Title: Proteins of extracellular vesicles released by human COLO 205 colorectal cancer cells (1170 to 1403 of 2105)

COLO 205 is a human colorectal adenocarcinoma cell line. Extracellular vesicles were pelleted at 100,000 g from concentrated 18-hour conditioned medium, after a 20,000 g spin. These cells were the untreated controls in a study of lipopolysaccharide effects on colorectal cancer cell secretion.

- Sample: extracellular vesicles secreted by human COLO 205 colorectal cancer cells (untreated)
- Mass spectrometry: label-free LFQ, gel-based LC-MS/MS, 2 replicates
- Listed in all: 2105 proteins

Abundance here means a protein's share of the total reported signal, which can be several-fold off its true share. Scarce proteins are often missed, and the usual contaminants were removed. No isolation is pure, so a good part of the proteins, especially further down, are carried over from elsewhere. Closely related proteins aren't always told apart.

- Plexin-D1 (PLXND1); 43 ppm, annotated in: cell membrane and cell projection
- Structural maintenance of chromosomes protein 2 (SMC2); 43 ppm, annotated in: nucleus and cytoplasm
- Nicastrin (NCSTN); 43 ppm, seen in 1 of 2, annotated in: membrane and cytoplasmic vesicle membrane
- Cleavage and polyadenylation specificity factor subunit 1 (CPSF1); 42 ppm, annotated in: nucleus and nucleoplasm
- 6-phosphogluconolactonase (PGLS); 42 ppm, seen in 1 of 2, annotated in: cytoplasm
- Ribosome maturation protein SBDS (SBDS); 42 ppm, seen in 1 of 2, annotated in: cytoplasm and nucleus
- Dynein light chain 1, cytoplasmic (DYNLL1); 42 ppm, seen in 1 of 2, annotated in: cytoplasm and cytoskeleton
- NADP-dependent malic enzyme (ME1/ME3); 42 ppm, seen in 1 of 2, annotated in: cytoplasm
- Lamina-associated polypeptide 2, isoform alpha (TMPO); 41 ppm, seen in 1 of 2, annotated in: nucleus and chromosome
- Small nuclear ribonucleoprotein-associated proteins B and B' (SNRPB/SNRPN); 41 ppm, annotated in: cytoplasm and cytosol
- Rho GTPase-activating protein 1 (ARHGAP1); 41 ppm, annotated in: cytoplasm
- Large ribosomal subunit protein eL22 (RPL22); 41 ppm, seen in 1 of 2, annotated in: cytoplasm
- COP9 signalosome complex subunit 5 (COPS5); 41 ppm, annotated in: cytoplasm and cytosol
- Triokinase/FMN cyclase (TKFC); 41 ppm
- Cleavage and polyadenylation specificity factor subunit 7 (CPSF7); 41 ppm, seen in 1 of 2, annotated in: nucleus and cytoplasm
- Glutaredoxin-3 (GLRX3); 41 ppm, annotated in: cytoplasm and cytosol
- Focal adhesion kinase 1 (PTK2); 41 ppm, annotated in: cell junction and focal adhesion
- Beta-hexosaminidase subunit alpha (HEXA); 40 ppm, annotated in: lysosome
- Protein lin-7 homolog C (LIN7C/LIN7A/LIN7B); 40 ppm, seen in 1 of 2, annotated in: cell membrane and basolateral cell membrane
- 45 kDa calcium-binding protein (SDF4); 40 ppm, seen in 1 of 2, annotated in: Golgi and cytoplasm
- Deoxyribonuclease TATDN1 (TATDN1); 40 ppm, annotated in: nucleus
- Septin-8 (SEPTIN8); 40 ppm, annotated in: cytoplasm and cytoskeleton
- NPC intracellular cholesterol transporter 1 (NPC1); 40 ppm, annotated in: late endosome membrane and lysosome
- Tyrosine-protein kinase CSK (CSK/MATK); 40 ppm, annotated in: cytoplasm and cell membrane
- Histone deacetylase 1 (HDAC1); 40 ppm, annotated in: nucleus
- Rho guanine nucleotide exchange factor 16 (ARHGEF16); 40 ppm, annotated in: cytoplasm
- Ras-related protein R-Ras2 (RRAS2); 40 ppm, seen in 1 of 2, annotated in: cell membrane and Golgi
- Serine/threonine-protein phosphatase 5 (PPP5C); 40 ppm, annotated in: nucleus and cytoplasm
- Sodium- and chloride-dependent creatine transporter 1 (SLC6A8); 40 ppm, annotated in: cell membrane and apical cell membrane
- Bifunctional coenzyme A synthase (COASY); 40 ppm, annotated in: cytoplasm and mitochondrion
- Centrosomal protein of 55 kDa (CEP55); 40 ppm, annotated in: cytoplasm and cytoskeleton
- LIM domain only protein 7 (LMO7); 39 ppm
- Microtubule-actin cross-linking factor 1, isoforms 1/2/3/4/5 (MACF1); 39 ppm, annotated in: cytoplasm and cytoskeleton
- Cysteine-rich protein 2 (CRIP2); 39 ppm, seen in 1 of 2
- Protein TFG (TFG); 39 ppm, annotated in: endoplasmic reticulum
- Protein POF1B (POF1B); 39 ppm, annotated in: cell junction and tight junction
- Dynactin subunit 1 (DCTN1); 39 ppm, annotated in: cytoplasm and cytoskeleton
- Mitogen-activated protein kinase 13 (MAPK13); 39 ppm
- NudC domain-containing protein 1 (NUDCD1); 39 ppm, annotated in: cytoplasm and nucleus
- Inhibitor of nuclear factor kappa-B kinase subunit alpha (CHUK); 39 ppm, annotated in: cytoplasm and nucleus
- Fumarate hydratase, mitochondrial (FH); 39 ppm, annotated in: mitochondrion and cytoplasm
- tRNA (adenine(58)-N(1))-methyltransferase non-catalytic subunit TRM6 (TRMT6); 39 ppm, annotated in: nucleus
- Vesicle-associated membrane protein 8 (VAMP8); 39 ppm, seen in 1 of 2, annotated in: lysosome and early endosome membrane
- Beta-arrestin-1 (ARRB1); 39 ppm, annotated in: cytoplasm and nucleus
- Protein YIPF6 (YIPF6); 38 ppm, annotated in: Golgi
- Nucleolar and coiled-body phosphoprotein 1 (NOLC1); 38 ppm, annotated in: nucleus and nucleolus
- Casein kinase II subunit alpha' (CSNK2A2); 38 ppm, annotated in: nucleus and cytoplasm
- Vacuolar protein sorting-associated protein 37C (VPS37C); 38 ppm, annotated in: late endosome membrane
- Proline-, glutamic acid- and leucine-rich protein 1 (PELP1); 38 ppm, annotated in: nucleus and nucleolus
- Double-strand break repair protein MRE11 (MRE11); 38 ppm, annotated in: nucleus and chromosome
- AP-1 complex subunit mu-1 (AP1M1); 38 ppm, annotated in: Golgi and cytoplasmic vesicle
- Cell cycle control protein 50B (TMEM30B); 38 ppm, annotated in: cell membrane
- Exportin-T (XPOT); 38 ppm, annotated in: nucleus and cytoplasm
- cAMP-dependent protein kinase catalytic subunit alpha (PRKACA/PRKACB); 38 ppm, annotated in: cytoplasm and cell membrane
- Pituitary tumor-transforming gene 1 protein-interacting protein (PTTG1IP); 38 ppm, seen in 1 of 2, annotated in: membrane and cytoplasm
- Omega-amidase NIT2 (NIT2); 38 ppm, annotated in: cytoplasm
- Peptidyl-prolyl cis-trans isomerase FKBP5 (FKBP5); 38 ppm, annotated in: cytoplasm and nucleus
- Protein flightless-1 homolog (FLII); 38 ppm, annotated in: nucleus and cytoplasm
- Activator of 90 kDa heat shock protein ATPase homolog 1 (AHSA1); 38 ppm, annotated in: cytoplasm and cytosol
- Peroxisomal multifunctional enzyme type 2 (HSD17B4); 37 ppm, annotated in: peroxisome
- Phenylalanine--tRNA ligase alpha subunit (FARSA); 37 ppm, annotated in: cytoplasm
- SH3 domain-containing kinase-binding protein 1 (SH3KBP1); 37 ppm, annotated in: cytoplasm and cytoskeleton
- F-box-like/WD repeat-containing protein TBL1XR1 (TBL1XR1/TBL1X/TBL1Y); 37 ppm, annotated in: nucleus
- Ras-related protein Rab-2A (RAB2A); 37 ppm, seen in 1 of 2, annotated in: endoplasmic reticulum and melanosome
- Aminoacyl tRNA synthase complex-interacting multifunctional protein 2 (AIMP2); 37 ppm, seen in 1 of 2, annotated in: cytoplasm and cytosol
- Phospholipase A2, membrane associated (PLA2G2A); 37 ppm, seen in 1 of 2, annotated in: secreted and cell membrane
- Beta-1,4-galactosyltransferase 5 (B4GALT5/B4GALT6); 37 ppm, annotated in: Golgi
- Glycogen [starch] synthase, muscle (GYS1/GYS2); 37 ppm
- Putative heat shock protein HSP 90-beta 2 (HSP90AB2P); 37 ppm, annotated in: cytoplasm
- ADP-ribosylation factor 1 (ARF1/ARF3); 37 ppm, seen in 1 of 2, annotated in: Golgi and synapse
- Transmembrane protein 106B (TMEM106B); 36 ppm, annotated in: late endosome membrane and lysosome
- Protein FAM91A1 (FAM91A1/LINC00869); 36 ppm, annotated in: Golgi and cytoplasmic vesicle
- Histone acetyltransferase type B catalytic subunit (HAT1); 36 ppm, annotated in: nucleus and mitochondrion
- Platelet-derived growth factor C (PDGFC); 36 ppm, annotated in: cytoplasm and cytosol
- Serine/threonine-protein kinase mTOR (MTOR); 36 ppm, annotated in: lysosome and endoplasmic reticulum
- U1 small nuclear ribonucleoprotein 70 kDa (SNRNP70); 36 ppm, annotated in: nucleus and nucleoplasm
- Transcription elongation factor SPT5 (SUPT5H); 36 ppm, annotated in: nucleus
- Transmembrane channel-like protein 6 (TMC6); 36 ppm, annotated in: endoplasmic reticulum and Golgi
- Calumenin (CALU); 36 ppm, annotated in: endoplasmic reticulum and Golgi
- Ataxin-10 (ATXN10); 36 ppm, annotated in: cytoplasm and perinuclear region
- Serine/threonine-protein phosphatase 2A activator (PTPA); 36 ppm, annotated in: cytoplasm and nucleus
- Proteasome adapter and scaffold protein ECM29 (ECPAS); 36 ppm, annotated in: endoplasmic reticulum and endosome
- E3 ubiquitin-protein ligase CHIP (STUB1); 36 ppm, annotated in: cytoplasm and nucleus
- Glypican-1 (GPC1); 36 ppm, annotated in: cell membrane and endosome
- Endothelial cell-selective adhesion molecule (ESAM); 36 ppm, annotated in: cell junction and adherens junction
- Plexin-B1 (PLXNB1); 35 ppm, annotated in: cell membrane and secreted
- Transcriptional regulator protein Pur-beta (PURB/PURG); 35 ppm, annotated in: nucleus
- DNA polymerase delta catalytic subunit (POLD1); 35 ppm, annotated in: nucleus
- Importin-9 (IPO9); 35 ppm, annotated in: cytoplasm and nucleus
- Protein 4.1 (EPB41); 35 ppm, annotated in: cytoplasm and cytoskeleton
- Trophoblast glycoprotein (TPBG); 35 ppm, annotated in: cell membrane
- Proprotein convertase subtilisin/kexin type 6 (PCSK6); 35 ppm, annotated in: secreted and endoplasmic reticulum
- Neogenin (NEO1); 35 ppm, annotated in: cell membrane
- Clathrin interactor 1 (CLINT1); 35 ppm, seen in 1 of 2, annotated in: cytoplasm and perinuclear region
- Calcium and integrin-binding protein 1 (CIB1); 35 ppm, seen in 1 of 2, annotated in: membrane and cell membrane
- Heterogeneous nuclear ribonucleoprotein H3 (HNRNPH3); 35 ppm, seen in 1 of 2, annotated in: nucleus
- Hsp90 co-chaperone Cdc37 (CDC37); 35 ppm, seen in 1 of 2, annotated in: cytoplasm
- Calretinin (CALB2/CALB1); 35 ppm, annotated in: synapse and cell projection
- Axin interactor, dorsalization-associated protein (AIDA); 35 ppm
- Superkiller complex protein 8 (SKIC8); 35 ppm, annotated in: nucleus and cytoplasm
- Tumor necrosis factor receptor superfamily member 6 (FAS); 34 ppm, annotated in: cell membrane and membrane raft
- Alpha-galactosidase A (GLA); 34 ppm, annotated in: lysosome
- Glycogen synthase kinase-3 beta (GSK3B); 34 ppm, annotated in: cytoplasm and nucleus
- ATP-dependent RNA helicase DDX42 (DDX42); 34 ppm, annotated in: cytoplasm and nucleus
- Polyadenylate-binding protein 4 (PABPC4/PABPC4L); 34 ppm, seen in 1 of 2, annotated in: cytoplasm
- Cathepsin L2 (CTSV/CTSL3P/CTSK); 34 ppm, annotated in: lysosome
- 26S proteasome non-ATPase regulatory subunit 8 (PSMD8); 34 ppm
- Tetraspanin-13 (TSPAN13/TSPAN31); 34 ppm, seen in 1 of 2, annotated in: membrane
- Stathmin (STMN1); 34 ppm, seen in 1 of 2, annotated in: cytoplasm and cytoskeleton
- Exostosin-2 (EXT2); 34 ppm, annotated in: Golgi and endoplasmic reticulum
- Stress-70 protein, mitochondrial (HSPA9); 34 ppm, annotated in: mitochondrion and nucleus
- Glyoxylate reductase/hydroxypyruvate reductase (GRHPR); 34 ppm
- UDP-glucuronic acid decarboxylase 1 (UXS1); 34 ppm, annotated in: Golgi
- Ketosamine-3-kinase (FN3KRP); 33 ppm, seen in 1 of 2
- Calponin-2 (CNN2); 33 ppm
- Eukaryotic translation initiation factor 5 (EIF5); 33 ppm, annotated in: cytoplasm
- Elongator complex protein 1 (ELP1); 33 ppm, annotated in: cytoplasm and nucleus
- Beta-adrenergic receptor kinase 1 (GRK2/GRK3); 33 ppm, annotated in: cytoplasm and cell membrane
- Cohesin subunit SA-2 (STAG2); 33 ppm, annotated in: nucleus and chromosome
- Elongation factor 1-beta (EEF1B2); 33 ppm, seen in 1 of 2
- Structural maintenance of chromosomes flexible hinge domain-containing protein 1 (SMCHD1); 33 ppm, annotated in: chromosome
- Retinoid-inducible serine carboxypeptidase (SCPEP1); 33 ppm, annotated in: secreted
- Tenascin (TNC); 33 ppm, annotated in: secreted and extracellular space
- Hexokinase-1 (HK1/HK3); 33 ppm, annotated in: mitochondrion and cytoplasm
- Carboxymethylenebutenolidase homolog (CMBL); 33 ppm, seen in 1 of 2, annotated in: cytoplasm and cytosol
- 5'-3' exoribonuclease 2 (XRN2); 33 ppm, annotated in: nucleus and nucleolus
- Lysyl oxidase homolog 4 (LOXL4); 33 ppm, annotated in: secreted and extracellular space
- Scaffold protein ILK (ILK); 33 ppm, annotated in: cell junction and focal adhesion
- Ribosomal protein S6 kinase alpha-1 (RPS6KA1); 33 ppm, annotated in: nucleus and cytoplasm
- Acetoacetyl-CoA synthetase (AACS); 33 ppm, annotated in: cytoplasm and cytosol
- Hydroxymethylglutaryl-CoA synthase, cytoplasmic (HMGCS1); 33 ppm, annotated in: cytoplasm
- Queuosine 5'-phosphate N-glycosylase/hydrolase (QNG1); 33 ppm
- Ras-related protein Rab-10 (RAB10/RAB15); 33 ppm, seen in 1 of 2, annotated in: cytoplasmic vesicle membrane and Golgi
- Paraspeckle component 1 (PSPC1); 33 ppm, annotated in: nucleus and nucleolus
- Transmembrane 9 superfamily member 4 (TM9SF4); 32 ppm, seen in 1 of 2, annotated in: membrane and Golgi
- UL16-binding protein 3 (ULBP3/ULBP1); 32 ppm, annotated in: cell membrane
- Serine/threonine-protein phosphatase 6 catalytic subunit (PPP6C); 32 ppm, annotated in: mitochondrion and cytoplasm
- Ras-related protein Rab-35 (RAB35/RAB30/RAB37); 32 ppm, seen in 1 of 2, annotated in: cell membrane and membrane
- Paladin (PALD1); 32 ppm, annotated in: cytoplasm and cytosol
- SWI/SNF complex subunit SMARCC2 (SMARCC2); 32 ppm, annotated in: nucleus
- Insulin-like growth factor 2 mRNA-binding protein 3 (IGF2BP3); 32 ppm, annotated in: nucleus and cytoplasm
- Cellular tumor antigen p53 (TP53); 32 ppm, annotated in: cytoplasm and nucleus
- Phosphoserine phosphatase (PSPH); 32 ppm, seen in 1 of 2, annotated in: cytoplasm and cytosol
- DnaJ homolog subfamily C member 8 (DNAJC8); 32 ppm, seen in 1 of 2, annotated in: nucleus
- Superkiller complex protein 3 (SKIC3); 32 ppm, annotated in: cytoplasm and nucleus
- Protein transport protein Sec23A (SEC23A); 32 ppm, annotated in: cytoplasmic vesicle and copii-coated vesicle membrane
- Aminoacylase-1 (ACY1); 32 ppm, annotated in: cytoplasm
- Macrophage-stimulating protein receptor (MST1R); 31 ppm, annotated in: membrane
- Acyl-CoA-binding protein (DBI); 31 ppm, seen in 1 of 2, annotated in: endoplasmic reticulum and Golgi
- Periplakin (PPL); 31 ppm, annotated in: cell junction and desmosome
- Apoptosis inhibitor 5 (API5); 31 ppm, annotated in: nucleus and cytoplasm
- Dynamin-1-like protein (DNM1L); 31 ppm, annotated in: cytoplasm and cytosol
- Protein FAM98B (FAM98B); 31 ppm, annotated in: nucleus and cytoplasm
- DNA-directed RNA polymerases I and III subunit RPAC1 (POLR1C); 31 ppm, annotated in: nucleus and nucleolus
- Sulfhydryl oxidase 2 (QSOX2); 31 ppm, annotated in: membrane and secreted
- Claudin domain-containing protein 1 (CLDND1); 31 ppm, annotated in: cell junction and tight junction
- Large ribosomal subunit protein eL32 (RPL32); 31 ppm, seen in 1 of 2, annotated in: cytoplasm
- Notchless protein homolog 1 (NLE1); 31 ppm, annotated in: nucleus and nucleolus
- Phospholipid-transporting ATPase IC (ATP8B1/ATP8B4/ATP10A); 31 ppm, annotated in: cell membrane and apical cell membrane
- Rho-associated protein kinase 1 (ROCK1); 31 ppm, annotated in: cytoplasm and cytoskeleton
- H/ACA ribonucleoprotein complex subunit 2 (NHP2); 31 ppm, seen in 1 of 2, annotated in: nucleus and nucleolus
- Cytochrome b5 (CYB5A); 31 ppm, seen in 1 of 2, annotated in: endoplasmic reticulum and microsome membrane
- Ras-related protein Rap-2b (RAP2B); 31 ppm, seen in 1 of 2, annotated in: recycling endosome membrane
- Eukaryotic translation initiation factor 3 subunit K (EIF3K); 31 ppm, seen in 1 of 2, annotated in: nucleus and cytoplasm
- Anoctamin-6 (ANO6); 30 ppm, annotated in: cell membrane
- Sorting nexin-3 (SNX3); 30 ppm, seen in 1 of 2, annotated in: early endosome and cytoplasmic vesicle
- Exportin-5 (XPO5); 30 ppm, annotated in: nucleus and cytoplasm
- Spliceosome associated factor 3, U4/U6 recycling protein (SART3); 30 ppm, annotated in: nucleus and nucleoplasm
- L-aminoadipate-semialdehyde dehydrogenase-phosphopantetheinyl transferase (AASDHPPT); 30 ppm, annotated in: cytoplasm and cytosol
- Growth hormone-regulated TBC protein 1 (GRTP1); 30 ppm
- Leucine-rich alpha-2-glycoprotein (LRG1); 30 ppm, annotated in: secreted
- Large ribosomal subunit protein eL21 (RPL21); 30 ppm, seen in 1 of 2, annotated in: cytoplasm and cytosol
- Huntingtin-interacting protein 1 (HIP1); 30 ppm, annotated in: cytoplasm and nucleus
- RNA-binding protein 14 (RBM14); 30 ppm, annotated in: nucleus and nucleolus
- Isovaleryl-CoA dehydrogenase, mitochondrial (IVD); 30 ppm, seen in 1 of 2, annotated in: mitochondrion
- Transmembrane emp24 domain-containing protein 9 (TMED9); 30 ppm, seen in 1 of 2, annotated in: endoplasmic reticulum and Golgi
- Proteinase-activated receptor 1 (F2R); 30 ppm, annotated in: cell membrane
- THO complex subunit 2 (THOC2); 30 ppm, annotated in: nucleus and cytoplasm
- Dolichyl-diphosphooligosaccharide--protein glycosyltransferase subunit 1 (RPN1); 29 ppm, annotated in: endoplasmic reticulum and melanosome
- Neutral amino acid transporter A (SLC1A4); 29 ppm, seen in 1 of 2, annotated in: membrane and melanosome
- NEDD8-conjugating enzyme Ubc12 (UBE2M); 29 ppm, seen in 1 of 2
- Conserved oligomeric Golgi complex subunit 5 (COG5); 29 ppm, annotated in: cytoplasm and cytosol
- PDZ and LIM domain protein 5 (PDLIM5); 29 ppm, annotated in: postsynaptic density and presynapse
- Ras-related protein Rab-21 (RAB21); 29 ppm, seen in 1 of 2, annotated in: endoplasmic reticulum and Golgi
- Threonine--tRNA ligase 2, cytoplasmic (TARS3); 29 ppm, annotated in: cytoplasm and nucleus
- Tumor necrosis factor receptor superfamily member 10B (TNFRSF10B); 29 ppm, annotated in: membrane
- Transforming growth factor beta-1 proprotein (TGFB1); 29 ppm, annotated in: secreted and extracellular space
- Plasma membrane calcium-transporting ATPase 3 (ATP2B3/ATP2B2); 29 ppm, seen in 1 of 2, annotated in: cell membrane and presynaptic cell membrane
- Abl interactor 2 (ABI2); 29 ppm, annotated in: cytoplasm and nucleus
- Splicing factor 3A subunit 3 (SF3A3); 29 ppm, annotated in: nucleus
- Cyclin-dependent kinase 5 (CDK5); 29 ppm, annotated in: cytoplasm and nucleus
- Bystin (BYSL); 28 ppm, annotated in: cytoplasm and nucleus
- BRCA2 and CDKN1A-interacting protein (BCCIP); 28 ppm, annotated in: nucleus and cytoplasm
- Leucine-rich repeat flightless-interacting protein 1 (LRRFIP1); 28 ppm, annotated in: nucleus and cytoplasm
- STE20/SPS1-related proline-alanine-rich protein kinase (STK39); 28 ppm, annotated in: cytoplasm and nucleus
- Formin-like protein 2 (FMNL2/FMNL3); 28 ppm, annotated in: cytoplasm
- Protein phosphatase methylesterase 1 (PPME1); 28 ppm
- Protein-L-isoaspartate(D-aspartate) O-methyltransferase (PCMT1); 28 ppm, seen in 1 of 2, annotated in: cytoplasm and cytosol
- Immunoglobulin superfamily member 1 (IGSF1); 28 ppm, annotated in: membrane and secreted
- Signal recognition particle 14 kDa protein (SRP14); 28 ppm, seen in 1 of 2, annotated in: cytoplasm
- Huntingtin-interacting protein 1-related protein (HIP1R); 28 ppm, annotated in: cytoplasm and perinuclear region
- Claudin-3 (CLDN3/CLDN9/CLDN6); 28 ppm, annotated in: cell junction and tight junction
- ATP synthase F(1) complex subunit beta, mitochondrial (ATP5F1B); 28 ppm, annotated in: mitochondrion
- Muscleblind-like protein 1 (MBNL1/MBNL3); 28 ppm, annotated in: nucleus and cytoplasm
- Mitochondrial import receptor subunit TOM34 (TOMM34); 28 ppm, annotated in: cytoplasm and mitochondrion
- Sorting nexin-5 (SNX5); 27 ppm, seen in 1 of 2, annotated in: endosome and early endosome
- Mitogen-activated protein kinase 14 (MAPK14); 27 ppm, annotated in: cytoplasm and nucleus
- Endonuclease domain-containing 1 protein (ENDOD1); 27 ppm, annotated in: secreted
- Leucine-rich repeat-containing G-protein coupled receptor 4 (LGR4); 27 ppm, annotated in: cell membrane
- Phospholipase A-2-activating protein (PLAA); 27 ppm, annotated in: nucleus and cytoplasm
- Large ribosomal subunit protein eL38 (RPL38); 27 ppm, seen in 1 of 2, annotated in: cytoplasm
- Pre-mRNA-splicing factor ATP-dependent RNA helicase DHX16 (DHX16); 27 ppm, annotated in: nucleus and nucleoplasm
- CUGBP Elav-like family member 1 (CELF1/CELF2); 27 ppm, annotated in: nucleus and cytoplasm
- Gamma-adducin (ADD3); 27 ppm, annotated in: cytoplasm and cytoskeleton
- Small glutamine-rich tetratricopeptide repeat-containing protein alpha (SGTA); 27 ppm, annotated in: cytoplasm and nucleus
- Arf-GAP domain and FG repeat-containing protein 1 (AGFG1/AGFG2); 27 ppm, seen in 1 of 2, annotated in: nucleus and cytoplasmic vesicle
- Low-density lipoprotein receptor-related protein 8 (LRP8); 27 ppm, annotated in: cell membrane and secreted
- Metal transporter CNNM3 (CNNM3); 27 ppm, annotated in: cell membrane
- Drebrin-like protein (DBNL); 27 ppm, annotated in: cytoplasm and cytoskeleton
- Natural resistance-associated macrophage protein 2 (SLC11A2); 27 ppm, seen in 1 of 2, annotated in: early endosome membrane and apical cell membrane
- Ethanolamine-phosphate cytidylyltransferase (PCYT2); 27 ppm
- Protein transport protein Sec16A (SEC16A); 27 ppm, annotated in: endoplasmic reticulum and Golgi
- Exocyst complex component 4 (EXOC4); 27 ppm, annotated in: midbody and midbody ring
- Double-stranded RNA-specific adenosine deaminase (ADAR); 27 ppm, annotated in: cytoplasm and nucleus
- Sodium-dependent multivitamin transporter (SLC5A6); 27 ppm, annotated in: cell membrane and apical cell membrane
- Brefeldin A-inhibited guanine nucleotide-exchange protein 2 (ARFGEF2); 26 ppm, annotated in: cytoplasm and membrane
- Ubiquitin carboxyl-terminal hydrolase isozyme L3 (UCHL3); 26 ppm, seen in 1 of 2, annotated in: cytoplasm
- Kinesin-like protein KIF13B (KIF13B/KIF13A); 26 ppm, annotated in: cytoplasm and cytoskeleton
- Lysine-specific histone demethylase 1A (KDM1A); 26 ppm, annotated in: nucleus and chromosome
- SERPINE1 mRNA-binding protein 1 (SERBP1); 26 ppm, annotated in: cytoplasm and nucleus
- Ras-related protein Rab-18 (RAB18); 26 ppm, seen in 1 of 2, annotated in: endoplasmic reticulum and Golgi
- Phosphatidylinositol 4-kinase type 2-alpha (PI4K2A); 26 ppm, annotated in: Golgi and membrane raft
- mRNA cap guanine-N(7) methyltransferase (RNMT); 26 ppm, annotated in: nucleus
- Protein enabled homolog (ENAH/EVL); 26 ppm, annotated in: cytoplasm and cytoskeleton